PA5437 Probable transcriptional regulator in Pseudomonas aeruginosa [Q9HTC9]

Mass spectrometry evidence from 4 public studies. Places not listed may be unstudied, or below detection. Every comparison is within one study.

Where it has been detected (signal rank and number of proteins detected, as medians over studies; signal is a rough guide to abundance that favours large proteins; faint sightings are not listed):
- cultured cells (Pseudomonas aeruginosa with Pseudomonas phage WCHPA-P1) [#1800 of 3400 (1 study)]
- cultured cells (Pseudomonas aeruginosa with Pseudomonas phage phiKZ) [#1600 of 2700 (1 study)]

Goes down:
- oxaborole-resistant mutant 11 vs wild type, in Pseudomonas aeruginosa cultured in LB medium to early stationary phase: 1.6× (n=4)

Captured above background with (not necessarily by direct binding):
- heme probe IW02 vs DMSO, in probe-labelled, biotin-enriched proteins from Pseudomonas aeruginosa PAO1 cells: 2.5× (n=4)
- heme probe IW28 vs DMSO, in probe-labelled, biotin-enriched proteins from Pseudomonas aeruginosa PAO1 cells: 2.8× (n=4)